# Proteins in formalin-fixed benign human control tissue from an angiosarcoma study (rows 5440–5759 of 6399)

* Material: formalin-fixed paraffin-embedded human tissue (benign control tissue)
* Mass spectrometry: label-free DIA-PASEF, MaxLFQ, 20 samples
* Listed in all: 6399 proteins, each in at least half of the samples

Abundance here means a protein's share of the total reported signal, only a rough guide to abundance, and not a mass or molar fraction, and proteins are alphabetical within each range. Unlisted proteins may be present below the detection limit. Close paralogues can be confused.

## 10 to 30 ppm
gene,name
ABHD6,Monoacylglycerol lipase ABHD6
ACOX2,Peroxisomal acyl-coenzyme A oxidase 2
AKT1S1,Proline-rich AKT1 substrate 1
ARHGAP27,Rho GTPase-activating protein 27
ARMH3,Armadillo-like helical domain-containing protein 3
ASNS,Asparagine synthetase [glutamine-hydrolyzing]
ASRGL1,Isoaspartyl peptidase/L-asparaginase
ATAD2,ATPase family AAA domain-containing protein 2
ATG4C,Cysteine protease ATG4C
ATP6V0A2,V-type proton ATPase 116 kDa subunit a 2
ATP6V0D2,V-type proton ATPase subunit d 2
AXL,Tyrosine-protein kinase receptor UFO
BOK,Bcl-2-related ovarian killer protein
BPTF,Nucleosome-remodeling factor subunit BPTF
BTK,Tyrosine-protein kinase BTK
CALHM5,Calcium homeostasis modulator protein 5
CCDC134,Coiled-coil domain-containing protein 134
CCDC88B,Coiled-coil domain-containing protein 88B
CDK19,Cyclin-dependent kinase 19
CEACAM1,Cell adhesion molecule CEACAM1
CFHR4,Complement factor H-related protein 4
CHD3,Chromodomain-helicase-DNA-binding protein 3
CHSY1,Chondroitin sulfate synthase 1
CHUK,Inhibitor of nuclear factor kappa-B kinase subunit alpha
CIZ1,Cip1-interacting zinc finger protein
CLSTN1,Calsyntenin-1
CPE,Carboxypeptidase E
CRMP1,Dihydropyrimidinase-related protein 1
CTU2,Cytoplasmic tRNA 2-thiolation protein 2
DAB2IP,Disabled homolog 2-interacting protein
DCAF5,DDB1- and CUL4-associated factor 5
DHX37,Probable ATP-dependent RNA helicase DHX37
DIP2C,Disco-interacting protein 2 homolog C
DNMT3A,DNA (cytosine-5)-methyltransferase 3A
DOP1B,Protein DOP1B
DPCD,Protein DPCD
DUSP22,Dual specificity protein phosphatase 22
DYNC2H1,Cytoplasmic dynein 2 heavy chain 1
EEIG2,EEIG family member 2
EHMT1,Histone-lysine N-methyltransferase EHMT1
ENOSF1,Mitochondrial enolase superfamily member 1
EXT1,Exostosin-1
FAM8A1,Protein FAM8A1
FBXO38,F-box only protein 38
FGD2,"FYVE, RhoGEF and PH domain-containing protein 2"
FNBP4,Formin-binding protein 4
GALNS,N-acetylgalactosamine-6-sulfatase
GAN,Gigaxonin
GFM2,"Ribosome-releasing factor 2, mitochondrial"
GIGYF1,GRB10-interacting GYF protein 1
GLMN,Glomulin
GNL2,Nucleolar GTP-binding protein 2
GP5,Platelet glycoprotein V
GRK6,G protein-coupled receptor kinase 6
GZMK,Granzyme K
HACD2,Very-long-chain (3R)-3-hydroxyacyl-CoA dehydratase 2
HACE1,E3 ubiquitin-protein ligase HACE1
HEATR5B,HEAT repeat-containing protein 5B
HGFAC,Hepatocyte growth factor activator serine protease
HLTF,Helicase-like transcription factor
HRC,Sarcoplasmic reticulum histidine-rich calcium-binding protein
HSPB7,Heat shock protein beta-7
HYAL2,Hyaluronidase-2
KAT7,Histone acetyltransferase KAT7
KCTD18,BTB/POZ domain-containing protein KCTD18
KPRP,Keratinocyte proline-rich protein
KSR1,Kinase suppressor of Ras 1
KYNU,Kynureninase
LGALSL,Galectin-related protein
LLPH,Protein LLP homolog
LRCH1,Leucine-rich repeat and calponin homology domain-containing protein 1
MAGI1,"Membrane-associated guanylate kinase, WW and PDZ domain-containing protein 1"
MCM3AP,Germinal-center associated nuclear protein
MED15,Mediator of RNA polymerase II transcription subunit 15
MEF2C,Myocyte-specific enhancer factor 2C
MEST,Mesoderm-specific transcript homolog protein
METTL14,N(6)-adenosine-methyltransferase non-catalytic subunit METTL14
MICU2,"Calcium uptake protein 2, mitochondrial"
MIEN1,Migration and invasion enhancer 1
MIF4GD,MIF4G domain-containing protein
MMGT1,ER membrane protein complex subunit 5
MTG1,Mitochondrial ribosome-associated GTPase 1
MTMR3,"Phosphatidylinositol-3,5-bisphosphate 3-phosphatase MTMR3"
MTX3,Metaxin-3
N4BP1,NEDD4-binding protein 1
NBEA,Neurobeachin
NCCRP1,F-box only protein 50
NECTIN1,Nectin-1
NEFL,Neurofilament light polypeptide
NFU1,"NFU1 iron-sulfur cluster scaffold homolog, mitochondrial"
NIPSNAP3B,Protein NipSnap homolog 3B
NOSIP,Nitric oxide synthase-interacting protein
NTHL1,Endonuclease III-like protein 1
NTM,Neurotrimin
NUBPL,Iron-sulfur cluster transfer protein NUBPL
OGFOD3,2-oxoglutarate and iron-dependent oxygenase domain-containing protein 3
P2RX1,P2X purinoceptor 1
PAPLN,Papilin
PARG,Poly(ADP-ribose) glycohydrolase
PDGFRA,Platelet-derived growth factor receptor alpha
PDZD8,PDZ domain-containing protein 8
PIK3CA,"Phosphatidylinositol 4,5-bisphosphate 3-kinase catalytic subunit alpha isoform"
PIK3CG,"Phosphatidylinositol 4,5-bisphosphate 3-kinase catalytic subunit gamma isoform"
PIP4P2,"Type 2 phosphatidylinositol 4,5-bisphosphate 4-phosphatase"
PLSCR1,Phospholipid scramblase 1
POLR1D,DNA-directed RNA polymerases I and III subunit RPAC2
POMGNT2,"Protein O-linked-mannose beta-1,4-N-acetylglucosaminyltransferase 2"
PPP2R5B,Serine/threonine-protein phosphatase 2A 56 kDa regulatory subunit beta isoform
PRRC2B,Protein PRRC2B
PTPRCAP,Protein tyrosine phosphatase receptor type C-associated protein
PXK,PX domain-containing protein kinase-like protein
PZP,Pregnancy zone protein
R3HCC1,R3H and coiled-coil domain-containing protein 1
RAB7B,Ras-related protein Rab-7b
RAPGEF2,Rap guanine nucleotide exchange factor 2
RASAL2,Ras GTPase-activating protein nGAP
RFC1,Replication factor C subunit 1
RIF1,Telomere-associated protein RIF1
RIN3,Ras and Rab interactor 3
RIPK2,Receptor-interacting serine/threonine-protein kinase 2
RRP7A,Ribosomal RNA-processing protein 7 homolog A
RTKN,Rhotekin
RUFY3,Protein RUFY3
SAMD9L,Sterile alpha motif domain-containing protein 9-like
SAT2,Thialysine N-epsilon-acetyltransferase
SCAF1,"Splicing factor, arginine/serine-rich 19"
SDC4,Syndecan-4
SLC1A4,Neutral amino acid transporter A
SLC33A1,Acetyl-coenzyme A transporter 1
SLC35E1,Solute carrier family 35 member E1
SLC39A14,Metal cation symporter ZIP14
SMAD3,Mothers against decapentaplegic homolog 3
SMG1,Serine/threonine-protein kinase SMG1
SMYD3,Histone-lysine N-methyltransferase SMYD3
SNTA1,Alpha-1-syntrophin
SP3,Transcription factor Sp3
SRA1,Steroid receptor RNA activator 1
TAF5,Transcription initiation factor TFIID subunit 5
TAF9,Transcription initiation factor TFIID subunit 9
TANC2,Protein TANC2
TANK,TRAF family member-associated NF-kappa-B activator
TAOK2,Serine/threonine-protein kinase TAO2
TBC1D1,TBC1 domain family member 1
TCF25,Ribosome quality control complex subunit TCF25
TEAD1,Transcriptional enhancer factor TEF-1
THOC7,THO complex subunit 7
TLR8,Toll-like receptor 8
TMEM168,Transmembrane protein 168
TMPPE,Transmembrane protein with metallophosphoesterase domain
TNIP1,TNFAIP3-interacting protein 1
TOMM40L,Mitochondrial import receptor subunit TOM40B
TRIM33,E3 ubiquitin-protein ligase TRIM33
TRIM38,E3 ubiquitin-protein ligase TRIM38
TRMT1L,tRNA (guanine(27)-N(2))-dimethyltransferase
TSEN34,tRNA-splicing endonuclease subunit Sen34
TSPYL5,Testis-specific Y-encoded-like protein 5
TTC5,Tetratricopeptide repeat protein 5
ULK3,Serine/threonine-protein kinase ULK3
USP13,Ubiquitin carboxyl-terminal hydrolase 13
WAPL,Wings apart-like protein homolog
WDFY2,WD repeat and FYVE domain-containing protein 2
WDFY4,WD repeat- and FYVE domain-containing protein 4
WDR45,WD repeat domain phosphoinositide-interacting protein 4
ZNF346,Zinc finger protein 346

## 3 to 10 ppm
symbol,name
ABT1,Activator of basal transcription 1
AFAP1L2,Actin filament-associated protein 1-like 2
AHSP,Alpha-hemoglobin-stabilizing protein
ALG6,"Dolichyl pyrophosphate Man9GlcNAc2 alpha-1,3-glucosyltransferase"
AMPH,Amphiphysin
ANKRD22,Ankyrin repeat domain-containing protein 22
ANKZF1,tRNA endonuclease ANKZF1
APOBEC3G,DNA dC->dU-editing enzyme APOBEC-3G
ARHGAP10,Rho GTPase-activating protein 10
ARHGAP21,Rho GTPase-activating protein 21
ARHGAP23,Rho GTPase-activating protein 23
ASAP3,"Arf-GAP with SH3 domain, ANK repeat and PH domain-containing protein 3"
ATAD3B,ATPase family AAA domain-containing protein 3B
BET1,BET1 homolog
BID,BH3-interacting domain death agonist
BLOC1S4,Biogenesis of lysosome-related organelles complex 1 subunit 4
C17orf58,UPF0450 protein C17orf58
CADM3,Cell adhesion molecule 3
CALB2,Calretinin
CCDC88A,Girdin
CDK17,Cyclin-dependent kinase 17
CEP41,Centrosomal protein of 41 kDa
CHPF,Chondroitin sulfate synthase 2
CHRAC1,Chromatin accessibility complex protein 1
CIC,Protein capicua homolog
CNOT6L,CCR4-NOT transcription complex subunit 6-like
CYTH4,Cytohesin-4
DCAF6,DDB1- and CUL4-associated factor 6
DEGS1,Sphingolipid delta(4)-desaturase DES1
DNAJA4,DnaJ homolog subfamily A member 4
DNAJC19,Mitochondrial import inner membrane translocase subunit TIM14
ECHDC2,"Enoyl-CoA hydratase domain-containing protein 2, mitochondrial"
EEPD1,Endonuclease/exonuclease/phosphatase family domain-containing protein 1
EGFLAM,Pikachurin
ERF,ETS domain-containing transcription factor ERF
EXTL2,Exostosin-like 2
FARS2,"Phenylalanine--tRNA ligase, mitochondrial"
FCHSD2,F-BAR and double SH3 domains protein 2
FCN2,Ficolin-2
FRY,Protein furry homolog
GALNT16,Polypeptide N-acetylgalactosaminyltransferase 16
GBP4,Guanylate-binding protein 4
GCC2,GRIP and coiled-coil domain-containing protein 2
GPAT4,Glycerol-3-phosphate acyltransferase 4
GPATCH8,G patch domain-containing protein 8
GXYLT2,Glucoside xylosyltransferase 2
GZMA,Granzyme A
HAUS5,HAUS augmin-like complex subunit 5
HID1,Protein HID1
HIKESHI,Protein Hikeshi
HRAS,GTPase HRas
HSD17B6,17-beta-hydroxysteroid dehydrogenase type 6
INTS14,Integrator complex subunit 14
IP6K1,Inositol hexakisphosphate kinase 1
IRAG2,"Inositol 1,4,5-triphosphate receptor associated 2"
IRF2BP1,Interferon regulatory factor 2-binding protein 1
IVNS1ABP,Influenza virus NS1A-binding protein
JUND,Transcription factor JunD
KERA,Keratocan
KRI1,Protein KRI1 homolog
L1CAM,Neural cell adhesion molecule L1
LRCH3,DISP complex protein LRCH3
LYST,Lysosomal-trafficking regulator
MAPT,Microtubule-associated protein tau
MASP1,Mannan-binding lectin serine protease 1
MCC,Colorectal mutant cancer protein
MEAF6,Chromatin modification-related protein MEAF6
MNAT1,CDK-activating kinase assembly factor MAT1
MOB3C,MOB kinase activator 3C
MOCS1,Molybdenum cofactor biosynthesis protein 1
MPHOSPH8,M-phase phosphoprotein 8
MPP7,MAGUK p55 subfamily member 7
MRGBP,MRG/MORF4L-binding protein
MRM3,"rRNA methyltransferase 3, mitochondrial"
MRPL14,Large ribosomal subunit protein uL14m
MTFMT,"Methionyl-tRNA formyltransferase, mitochondrial"
MTNAP1,Mitochondrial nucleoid-associated protein 1
NAA30,N-alpha-acetyltransferase 30
NADK,NAD kinase
NAIP,Baculoviral IAP repeat-containing protein 1
NFATC2IP,NFATC2-interacting protein
NFRKB,Nuclear factor related to kappa-B-binding protein
NHLRC3,NHL repeat-containing protein 3
NKAP,NF-kappa-B-activating protein
NKTR,NK-tumor recognition protein
NRIP2,Nuclear receptor-interacting protein 2
NSUN5,28S rRNA (cytosine-C(5))-methyltransferase
OSBPL5,Oxysterol-binding protein-related protein 5
PCOLCE2,Procollagen C-endopeptidase enhancer 2
PDE1B,"Dual specificity calcium/calmodulin-dependent 3',5'-cyclic nucleotide phosphodiesterase 1B"
PEX3,Peroxisomal biogenesis factor 3
PGS1,"CDP-diacylglycerol--glycerol-3-phosphate 3-phosphatidyltransferase, mitochondrial"
PHF3,PHD finger protein 3
PHKG2,"Phosphorylase b kinase gamma catalytic chain, liver/testis isoform"
PISD,"Phosphatidylserine decarboxylase proenzyme, mitochondrial"
PLA2G4C,Cytosolic phospholipase A2 gamma
PLPP1,Phospholipid phosphatase 1
PLSCR4,Phospholipid scramblase 4
POLR1F,DNA-directed RNA polymerase I subunit RPA43
PPP4R3B,Serine/threonine-protein phosphatase 4 regulatory subunit 3B
PRKCA,Protein kinase C alpha type
PRKD3,Serine/threonine-protein kinase D3
PSTPIP2,Proline-serine-threonine phosphatase-interacting protein 2
PTPN7,Tyrosine-protein phosphatase non-receptor type 7
PTPRK,Receptor-type tyrosine-protein phosphatase kappa
RB1,Retinoblastoma-associated protein
RBM47,RNA-binding protein 47
RETN,Resistin
RFTN2,Raftlin-2
RIN1,Ras and Rab interactor 1
RNGTT,mRNA-capping enzyme
RPAP1,RNA polymerase II-associated protein 1
SEPTIN1,Septin-1
SERPINB10,Serpin B10
SERPINI1,Neuroserpin
SLC25A19,Mitochondrial thiamine pyrophosphate carrier
SLC9A6,Sodium/hydrogen exchanger 6
SLU7,Pre-mRNA-splicing factor SLU7
SMARCAL1,SWI/SNF-related matrix-associated actin-dependent regulator of chromatin subfamily A-like protein 1
SMC2,Structural maintenance of chromosomes protein 2
SPARCL1,SPARC-like protein 1
SSBP4,Single-stranded DNA-binding protein 4
SYAP1,Synapse-associated protein 1
SZRD1,SUZ RNA-binding domain-containing
TCF12,Transcription factor 12
TEX2,Testis-expressed protein 2
TFPI,Tissue factor pathway inhibitor
TGM3,Protein-glutamine gamma-glutamyltransferase E
THBD,Thrombomodulin
TMA16,Translation machinery-associated protein 16
TMCC3,Transmembrane and coiled-coil domain protein 3
TMEM41A,Transmembrane protein 41A
TOX4,TOX high mobility group box family member 4
TPST2,Protein-tyrosine sulfotransferase 2
TRABD,TraB domain-containing protein
TRAM2,Translocating chain-associated membrane protein 2
TRAPPC2/TRAPPC2B,Trafficking protein particle complex subunit 2
TRIM32,E3 ubiquitin-protein ligase TRIM32
TTL,Tubulin--tyrosine ligase
TUBGCP6,Gamma-tubulin complex component 6
UBE2J1,Ubiquitin-conjugating enzyme E2 J1
UBR3,E3 ubiquitin-protein ligase UBR3
UQCC2,Ubiquinol-cytochrome c reductase complex assembly factor 2
URB1,Nucleolar pre-ribosomal-associated protein 1
URB2,Unhealthy ribosome biogenesis protein 2 homolog
UXT,Protein UXT
VPS37A,Vacuolar protein sorting-associated protein 37A
WDR6,tRNA (34-2'-O)-methyltransferase regulator WDR6
WDR74,WD repeat-containing protein 74
WWC3,Protein WWC3
ZC2HC1A,Zinc finger C2HC domain-containing protein 1A
ZCCHC3,Zinc finger CCHC domain-containing protein 3
ZFP36L1,mRNA decay activator protein ZFP36L1
ZGPAT,Zinc finger CCCH-type with G patch domain-containing protein
ZMYM2,Zinc finger MYM-type protein 2
ZNF512B,Zinc finger protein 512B